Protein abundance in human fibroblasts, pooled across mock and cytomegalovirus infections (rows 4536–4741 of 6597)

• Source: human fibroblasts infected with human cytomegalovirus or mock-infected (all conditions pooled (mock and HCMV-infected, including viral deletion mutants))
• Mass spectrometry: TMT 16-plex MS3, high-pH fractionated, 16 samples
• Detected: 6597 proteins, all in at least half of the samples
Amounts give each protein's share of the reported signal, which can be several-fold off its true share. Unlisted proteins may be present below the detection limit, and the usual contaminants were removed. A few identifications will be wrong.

| gene | protein id | description | matched species | amount (ppm) |
| --- | --- | --- | --- | --- |
| PTK7 | Q13308 | Inactive tyrosine-protein kinase 7 | Homo sapiens | 27 |
| ZFP36L2 | P47974 | mRNA decay activator protein ZFP36L2 | Homo sapiens | 27 |
| MZT2B | Q6NZ67 | Mitotic-spindle organizing protein 2B | Homo sapiens | 27 |
| NBN | O60934 | Nibrin | Homo sapiens | 27 |
| UL23 | F5HDM3 | Tegument protein UL23 | Human cytomegalovirus | 27 |
| GDE1 | Q9NZC3 | Glycerophosphodiester phosphodiesterase 1 | Homo sapiens | 27 |
| TTC13 | Q8NBP0 | Tetratricopeptide repeat protein 13 | Homo sapiens | 27 |
| MIOS | Q9NXC5 | GATOR2 complex protein MIOS | Homo sapiens | 27 |
| TMEM120A | Q9BXJ8 | Transmembrane protein 120A | Homo sapiens | 27 |
| NAPRT | Q6XQN6 | Nicotinate phosphoribosyltransferase | Homo sapiens | 27 |
| COLGALT2 | Q8IYK4 | Procollagen galactosyltransferase 2 | Homo sapiens | 27 |
| LRIF1 | Q5T3J3 | Ligand-dependent nuclear receptor-interacting factor 1 | Homo sapiens | 27 |
| FER | P16591 | Tyrosine-protein kinase Fer | Homo sapiens | 27 |
| HPCAL1 | P37235 | Hippocalcin-like protein 1 | Homo sapiens | 27 |
| MRPS18A | Q9NVS2 | Large ribosomal subunit protein mL66 | Homo sapiens | 27 |
| PRKCG | P05129 | Protein kinase C gamma type | Homo sapiens | 27 |
| CHMP3 | Q9Y3E7 | Charged multivesicular body protein 3 | Homo sapiens | 27 |
| ATR | Q13535 | Serine/threonine-protein kinase ATR | Homo sapiens | 27 |
| SGSH | P51688 | N-sulphoglucosamine sulphohydrolase | Homo sapiens | 27 |
| CGGBP1 | Q9UFW8 | CGG triplet repeat-binding protein 1 | Homo sapiens | 27 |
| SLC4A7 | Q9Y6M7 | Sodium bicarbonate cotransporter 3 | Homo sapiens | 27 |
| LXN | Q9BS40 | Latexin | Homo sapiens | 27 |
| ZDHHC13 | Q8IUH4 | Palmitoyltransferase ZDHHC13 | Homo sapiens | 27 |
| RRAGB | Q5VZM2 | Ras-related GTP-binding protein B | Homo sapiens | 27 |
| FIS1 | Q9Y3D6 | Mitochondrial fission 1 protein | Homo sapiens | 27 |
| CHCHD10 | Q8WYQ3 | Coiled-coil-helix-coiled-coil-helix domain-containing protein 10, mitochondrial | Homo sapiens | 27 |
| ESS2 | Q96DF8 | Splicing factor ESS-2 homolog | Homo sapiens | 26 |
| MRPS34 | P82930 | Small ribosomal subunit protein mS34 | Homo sapiens | 26 |
| NTAN1 | Q96AB6 | Protein N-terminal asparagine amidohydrolase | Homo sapiens | 26 |
| MROH1 | Q8NDA8 | Maestro heat-like repeat-containing protein family member 1 | Homo sapiens | 26 |
| MAGED1 | Q9Y5V3 | Melanoma-associated antigen D1 | Homo sapiens | 26 |
| TMEM184C | Q9NVA4 | Transmembrane protein 184C | Homo sapiens | 26 |
| STK38L | Q9Y2H1 | Serine/threonine-protein kinase 38-like | Homo sapiens | 26 |
| SCRN3 | Q0VDG4 | Secernin-3 | Homo sapiens | 26 |
| HAUS1 | Q96CS2 | HAUS augmin-like complex subunit 1 | Homo sapiens | 26 |
| AAGAB | Q6PD74 | Alpha- and gamma-adaptin-binding protein p34 | Homo sapiens | 26 |
| CNOT8 | Q9UFF9 | CCR4-NOT transcription complex subunit 8 | Homo sapiens | 26 |
| NKTR | P30414 | NK-tumor recognition protein | Homo sapiens | 26 |
| TACC3 | Q9Y6A5 | Transforming acidic coiled-coil-containing protein 3 | Homo sapiens | 26 |
| ACBD6 | Q9BR61 | Acyl-CoA-binding domain-containing protein 6 | Homo sapiens | 26 |
| MSH3 | P20585 | DNA mismatch repair protein Msh3 | Homo sapiens | 26 |
| THBS2 | P35442 | Thrombospondin-2 | Homo sapiens | 26 |
| COA6 | Q5JTJ3 | Cytochrome c oxidase assembly factor 6 homolog | Homo sapiens | 26 |
| MDK | P21741 | Midkine | Homo sapiens | 26 |
| CRLF3 | Q8IUI8 | Cytokine receptor-like factor 3 | Homo sapiens | 26 |
| TINF2 | Q9BSI4 | TERF1-interacting nuclear factor 2 | Homo sapiens | 26 |
| PHACTR2 | O75167 | Phosphatase and actin regulator 2 | Homo sapiens | 26 |
| COPS9 | Q8WXC6 | COP9 signalosome complex subunit 9 | Homo sapiens | 26 |
| SAP130 | Q9H0E3 | Histone deacetylase complex subunit SAP130 | Homo sapiens | 26 |
| LIMD1 | Q9UGP4 | LIM domain-containing protein 1 | Homo sapiens | 26 |
| PPP6R2 | O75170 | Serine/threonine-protein phosphatase 6 regulatory subunit 2 | Homo sapiens | 26 |
| TFPI2 | P48307 | Tissue factor pathway inhibitor 2 | Homo sapiens | 26 |
| ASCC1 | Q8N9N2 | Activating signal cointegrator 1 complex subunit 1 | Homo sapiens | 26 |
| H1-1 | Q02539 | Histone H1.1 | Homo sapiens | 26 |
| PXK | Q7Z7A4 | PX domain-containing protein kinase-like protein | Homo sapiens | 26 |
| DRAP1 | Q14919 | Dr1-associated corepressor | Homo sapiens | 26 |
| NDUFAF4 | Q9P032 | NADH dehydrogenase [ubiquinone] 1 alpha subcomplex assembly factor 4 | Homo sapiens | 26 |
| ZMYND8 | Q9ULU4 | MYND-type zinc finger-containing chromatin reader ZMYND8 | Homo sapiens | 26 |
| MED19 | A0JLT2 | Mediator of RNA polymerase II transcription subunit 19 | Homo sapiens | 26 |
| LRRC8A | Q8IWT6 | Volume-regulated anion channel subunit LRRC8A | Homo sapiens | 26 |
| CTSV | O60911 | Cathepsin L2 | Homo sapiens | 26 |
| CBLB | Q13191 | E3 ubiquitin-protein ligase CBL-B | Homo sapiens | 26 |
| GATD1 | Q8NB37 | Glutamine amidotransferase-like class 1 domain-containing protein 1 | Homo sapiens | 26 |
| N4BP1 | O75113 | NEDD4-binding protein 1 | Homo sapiens | 26 |
| GAA | P10253 | Lysosomal alpha-glucosidase | Homo sapiens | 26 |
| USP28 | Q96RU2 | Ubiquitin carboxyl-terminal hydrolase 28 | Homo sapiens | 26 |
| MTCL1 | Q9Y4B5 | Microtubule cross-linking factor 1 | Homo sapiens | 26 |
| DGUOK | Q16854 | Deoxyguanosine kinase, mitochondrial | Homo sapiens | 26 |
| PTPRK | Q15262 | Receptor-type tyrosine-protein phosphatase kappa | Homo sapiens | 26 |
| POLR2I | P36954 | DNA-directed RNA polymerase II subunit RPB9 | Homo sapiens | 26 |
| EPS8L2 | Q9H6S3 | Epidermal growth factor receptor kinase substrate 8-like protein 2 | Homo sapiens | 26 |
| WRN | Q14191 | Bifunctional 3'-5' exonuclease/ATP-dependent helicase WRN | Homo sapiens | 26 |
| EYA3 | Q99504 | Protein phosphatase EYA3 | Homo sapiens | 26 |
| FASTKD5 | Q7L8L6 | FAST kinase domain-containing protein 5, mitochondrial | Homo sapiens | 26 |
| PHC3 | Q8NDX5 | Polyhomeotic-like protein 3 | Homo sapiens | 26 |
| SERPINE1 | P05121 | Plasminogen activator inhibitor 1 | Homo sapiens | 26 |
| SHCBP1 | Q8NEM2 | SHC SH2 domain-binding protein 1 | Homo sapiens | 26 |
| CLNS1A | P54105 | Methylosome subunit pICln | Homo sapiens | 26 |
| TJAP1 | Q5JTD0 | Tight junction-associated protein 1 | Homo sapiens | 26 |
| ZC3H13 | Q5T200 | Zinc finger CCCH domain-containing protein 13 | Homo sapiens | 26 |
| SLC16A1 | P53985 | Monocarboxylate transporter 1 | Homo sapiens | 26 |
| RBM12B | Q8IXT5 | RNA-binding protein 12B | Homo sapiens | 26 |
| RBIS | Q8N0T1 | Ribosomal biogenesis factor | Homo sapiens | 26 |
| LYRM4 | Q9HD34 | LYR motif-containing protein 4 | Homo sapiens | 26 |
| MEF2D | Q14814 | Myocyte-specific enhancer factor 2D | Homo sapiens | 26 |
| BORCS5 | Q969J3 | BLOC-1-related complex subunit 5 | Homo sapiens | 26 |
| NAPB | Q9H115 | Beta-soluble NSF attachment protein | Homo sapiens | 26 |
| STING1 | Q86WV6 | Stimulator of interferon genes protein | Homo sapiens | 26 |
| MTMR12 | Q9C0I1 | Myotubularin-related protein 12 | Homo sapiens | 25 |
| RBM33 | Q96EV2 | RNA-binding protein 33 | Homo sapiens | 25 |
| MAGT1 | Q9H0U3 | Dolichyl-diphosphooligosaccharide--protein glycosyltransferase subunit MAGT1 | Homo sapiens | 25 |
| TOMM5 | Q8N4H5 | Mitochondrial import receptor subunit TOM5 homolog | Homo sapiens | 25 |
| RANBP9 | Q96S59 | Ran-binding protein 9 | Homo sapiens | 25 |
| ZC3HAV1L | Q96H79 | Zinc finger CCCH-type antiviral protein 1-like | Homo sapiens | 25 |
| PAN3 | Q58A45 | PAN2-PAN3 deadenylation complex subunit PAN3 | Homo sapiens | 25 |
| MYL9 | P24844 | Myosin regulatory light polypeptide 9 | Homo sapiens | 25 |
| AP1AR | Q63HQ0 | AP-1 complex-associated regulatory protein | Homo sapiens | 25 |
| MRPS21 | P82921 | Small ribosomal subunit protein bS21m | Homo sapiens | 25 |
| ARFGEF3 | Q5TH69 | Brefeldin A-inhibited guanine nucleotide-exchange protein 3 | Homo sapiens | 25 |
| FLYWCH2 | Q96CP2 | FLYWCH family member 2 | Homo sapiens | 25 |
| SMG7 | Q92540 | Nonsense-mediated mRNA decay factor SMG7 | Homo sapiens | 25 |
| RRAGA | Q7L523 | Ras-related GTP-binding protein A | Homo sapiens | 25 |
| HDAC7 | Q8WUI4 | Histone deacetylase 7 | Homo sapiens | 25 |
| TUBGCP4 | Q9UGJ1 | Gamma-tubulin complex component 4 | Homo sapiens | 25 |
| XXYLT1 | Q8NBI6 | Xyloside xylosyltransferase 1 | Homo sapiens | 25 |
| ATF7 | P17544 | Cyclic AMP-dependent transcription factor ATF-7 | Homo sapiens | 25 |
| PDE6D | O43924 | Retinal rod rhodopsin-sensitive cGMP 3',5'-cyclic phosphodiesterase subunit delta | Homo sapiens | 25 |
| RRM2B | Q7LG56 | Ribonucleoside-diphosphate reductase subunit M2 B | Homo sapiens | 25 |
| SURF4 | O15260 | Surfeit locus protein 4 | Homo sapiens | 25 |
| CDC42EP4 | Q9H3Q1 | Cdc42 effector protein 4 | Homo sapiens | 25 |
| SYNC | Q9H7C4 | Syncoilin | Homo sapiens | 25 |
| DOK1 | Q99704 | Docking protein 1 | Homo sapiens | 25 |
| ISG20L2 | Q9H9L3 | Interferon-stimulated 20 kDa exonuclease-like 2 | Homo sapiens | 25 |
| PDCD4 | Q53EL6 | Programmed cell death protein 4 | Homo sapiens | 25 |
| VPS13B | Q7Z7G8 | Intermembrane lipid transfer protein VPS13B | Homo sapiens | 25 |
| IGF2 | P01344 | Insulin-like growth factor 2 | Homo sapiens | 25 |
| ABL2 | P42684 | Tyrosine-protein kinase ABL2 | Homo sapiens | 25 |
| SAMD4A | Q9UPU9 | Protein Smaug homolog 1 | Homo sapiens | 25 |
| UBE2E1 | P51965 | Ubiquitin-conjugating enzyme E2 E1 | Homo sapiens | 25 |
| STX17 | P56962 | Syntaxin-17 | Homo sapiens | 25 |
| TUSC2 | O75896 | Tumor suppressor candidate 2 | Homo sapiens | 25 |
| GALNT10 | Q86SR1 | Polypeptide N-acetylgalactosaminyltransferase 10 | Homo sapiens | 25 |
| GMPR | P36959 | GMP reductase 1 | Homo sapiens | 25 |
| DLGAP5 | Q15398 | Disks large-associated protein 5 | Homo sapiens | 25 |
| TOMM7 | Q9P0U1 | Mitochondrial import receptor subunit TOM7 homolog | Homo sapiens | 25 |
| YIF1A | O95070 | Protein YIF1A | Homo sapiens | 25 |
| TBP | P20226 | TATA-box-binding protein | Homo sapiens | 25 |
| PTP4A1 | Q93096 | Protein tyrosine phosphatase type IVA 1 | Homo sapiens | 25 |
| USP13 | Q92995 | Ubiquitin carboxyl-terminal hydrolase 13 | Homo sapiens | 25 |
| INTS2 | Q9H0H0 | Integrator complex subunit 2 | Homo sapiens | 25 |
| UBE2E3 | Q969T4 | Ubiquitin-conjugating enzyme E2 E3 | Homo sapiens | 25 |
| PFKFB3 | Q16875 | 6-phosphofructo-2-kinase/fructose-2,6-bisphosphatase 3 | Homo sapiens | 25 |
| gL | F5HCH8 | Envelope glycoprotein L | Human cytomegalovirus | 25 |
| LDAH | Q9H6V9 | Lipid droplet-associated hydrolase | Homo sapiens | 25 |
| HACL1 | Q9UJ83 | 2-hydroxyacyl-CoA lyase 1 | Homo sapiens | 25 |
| SMIM12 | Q96EX1 | Small integral membrane protein 12 | Homo sapiens | 25 |
| BCAT2 | O15382 | Branched-chain-amino-acid aminotransferase, mitochondrial | Homo sapiens | 25 |
| LDLRAP1 | Q5SW96 | Low density lipoprotein receptor adapter protein 1 | Homo sapiens | 24 |
| RCN3 | Q96D15 | Reticulocalbin-3 | Homo sapiens | 24 |
| TXNL4B | Q9NX01 | Thioredoxin-like protein 4B | Homo sapiens | 24 |
| MRPL33 | O75394 | Large ribosomal subunit protein bL33m | Homo sapiens | 24 |
| PARS2 | Q7L3T8 | Probable proline--tRNA ligase, mitochondrial | Homo sapiens | 24 |
| NBEAL1 | Q6ZS30 | Neurobeachin-like protein 1 | Homo sapiens | 24 |
| UNC119B | A6NIH7 | Protein unc-119 homolog B | Homo sapiens | 24 |
| LDB1 | Q86U70 | LIM domain-binding protein 1 | Homo sapiens | 24 |
| REEP4 | Q9H6H4 | Receptor expression-enhancing protein 4 | Homo sapiens | 24 |
| SNRK | Q9NRH2 | SNF-related serine/threonine-protein kinase | Homo sapiens | 24 |
| TATDN3 | Q17R31 | Deoxyribonuclease TATDN3 | Homo sapiens | 24 |
| SIPA1L1 | O43166 | Signal-induced proliferation-associated 1-like protein 1 | Homo sapiens | 24 |
| TSPAN9 | O75954 | Tetraspanin-9 | Homo sapiens | 24 |
| UBE2C | O00762 | Ubiquitin-conjugating enzyme E2 C | Homo sapiens | 24 |
| NDUFC2 | O95298 | NADH dehydrogenase [ubiquinone] 1 subunit C2 | Homo sapiens | 24 |
| CHAF1B | Q13112 | Chromatin assembly factor 1 subunit B | Homo sapiens | 24 |
| SOWAHC | Q53LP3 | Ankyrin repeat domain-containing protein SOWAHC | Homo sapiens | 24 |
| BRD8 | Q9H0E9 | Bromodomain-containing protein 8 | Homo sapiens | 24 |
| TFB1M | Q8WVM0 | Dimethyladenosine transferase 1, mitochondrial | Homo sapiens | 24 |
| DNAJB9 | Q9UBS3 | DnaJ homolog subfamily B member 9 | Homo sapiens | 24 |
| CYHR1 | Q6ZMK1 | Cysteine and histidine-rich protein 1 | Homo sapiens | 24 |
| PCOLCE | Q15113 | Procollagen C-endopeptidase enhancer 1 | Homo sapiens | 24 |
| FLCN | Q8NFG4 | Folliculin | Homo sapiens | 24 |
| TBC1D7 | Q9P0N9 | TBC1 domain family member 7 | Homo sapiens | 24 |
| EVI5 | O60447 | Ecotropic viral integration site 5 protein homolog | Homo sapiens | 24 |
| DOP1B | Q9Y3R5 | Protein DOP1B | Homo sapiens | 24 |
| RAB33B | Q9H082 | Ras-related protein Rab-33B | Homo sapiens | 24 |
| LSM8 | O95777 | U6 snRNA-associated Sm-like protein LSm8 | Homo sapiens | 24 |
| ZFAND5 | O76080 | AN1-type zinc finger protein 5 | Homo sapiens | 24 |
| RNF31 | Q96EP0 | E3 ubiquitin-protein ligase RNF31 | Homo sapiens | 24 |
| SRA1 | Q9HD15 | Steroid receptor RNA activator 1 | Homo sapiens | 24 |
| RASSF8 | Q8NHQ8 | Ras association domain-containing protein 8 | Homo sapiens | 24 |
| RASA3 | Q14644 | Ras GTPase-activating protein 3 | Homo sapiens | 24 |
| SNX33 | Q8WV41 | Sorting nexin-33 | Homo sapiens | 24 |
| FAM83G | A6ND36 | Protein FAM83G | Homo sapiens | 24 |
| UBE2J1 | Q9Y385 | Ubiquitin-conjugating enzyme E2 J1 | Homo sapiens | 24 |
| CSNK1G3 | Q9Y6M4 | Casein kinase I isoform gamma-3 | Homo sapiens | 24 |
| TOP3A | Q13472 | DNA topoisomerase 3-alpha | Homo sapiens | 24 |
| CNOT11 | Q9UKZ1 | CCR4-NOT transcription complex subunit 11 | Homo sapiens | 24 |
| HAUS6 | Q7Z4H7 | HAUS augmin-like complex subunit 6 | Homo sapiens | 24 |
| ARL8A | Q96BM9 | ADP-ribosylation factor-like protein 8A | Homo sapiens | 24 |
| POMP | Q9Y244 | Proteasome maturation protein | Homo sapiens | 24 |
| UXT | Q9UBK9 | Protein UXT | Homo sapiens | 24 |
| ADISSP | Q9GZN8 | Adipose-secreted signaling protein | Homo sapiens | 24 |
| JUND | P17535 | Transcription factor JunD | Homo sapiens | 24 |
| KIAA1191 | Q96A73 | Putative monooxygenase p33MONOX | Homo sapiens | 24 |
| EGLN1 | Q9GZT9 | Egl nine homolog 1 | Homo sapiens | 24 |
| CEP55 | Q53EZ4 | Centrosomal protein of 55 kDa | Homo sapiens | 24 |
| US9 | F5HC33 | Membrane glycoprotein US9 | Human cytomegalovirus | 24 |
| SYNPO | Q8N3V7 | Synaptopodin | Homo sapiens | 24 |
| DHRS7B | Q6IAN0 | Dehydrogenase/reductase SDR family member 7B | Homo sapiens | 24 |
| NARF | Q9UHQ1 | Nuclear prelamin A recognition factor | Homo sapiens | 24 |
| TMEM87B | Q96K49 | Transmembrane protein 87B | Homo sapiens | 24 |
| CAAP1 | Q9H8G2 | Caspase activity and apoptosis inhibitor 1 | Homo sapiens | 24 |
| ZMIZ1 | Q9ULJ6 | Zinc finger MIZ domain-containing protein 1 | Homo sapiens | 24 |
| DHX40 | Q8IX18 | Probable ATP-dependent RNA helicase DHX40 | Homo sapiens | 24 |
| TBPL1 | P62380 | TATA box-binding protein-like 1 | Homo sapiens | 24 |
| ANGPTL2 | Q9UKU9 | Angiopoietin-related protein 2 | Homo sapiens | 24 |
| UL43 | Q6SW89 | Tegument protein UL43 | Human cytomegalovirus | 24 |
| PRDM10 | Q9NQV6 | PR domain zinc finger protein 10 | Homo sapiens | 23 |
| FBXW11 | Q9UKB1 | F-box/WD repeat-containing protein 11 | Homo sapiens | 23 |
| RC3H1 | Q5TC82 | Roquin-1 | Homo sapiens | 23 |
| PSMG4 | Q5JS54 | Proteasome assembly chaperone 4 | Homo sapiens | 23 |
| PSTPIP2 | Q9H939 | Proline-serine-threonine phosphatase-interacting protein 2 | Homo sapiens | 23 |
| CFAP36 | Q96G28 | Cilia- and flagella-associated protein 36 | Homo sapiens | 23 |
| MLKL | Q8NB16 | Mixed lineage kinase domain-like protein | Homo sapiens | 23 |
| DNAH9 | Q9NYC9 | Dynein axonemal heavy chain 9 | Homo sapiens | 23 |
| FAM193A | P78312 | Protein FAM193A | Homo sapiens | 23 |
| KDM4A | O75164 | Lysine-specific demethylase 4A | Homo sapiens | 23 |